## Siglech Sialic acid binding Ig-like lectin H, Mus musculus

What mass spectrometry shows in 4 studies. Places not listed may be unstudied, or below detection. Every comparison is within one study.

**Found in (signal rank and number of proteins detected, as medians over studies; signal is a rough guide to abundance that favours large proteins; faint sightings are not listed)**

  cerebrospinal fluid | rank 930 of 2200 (3 studies, 860 to 1200)
  microglia | rank 4200 of 6300 (1 study)

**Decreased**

  pexidartinib (PLX3397) microglia depletion vs untreated control [cerebrospinal fluid of 3-month-old C57BL/6J mice]: 16x (n=9)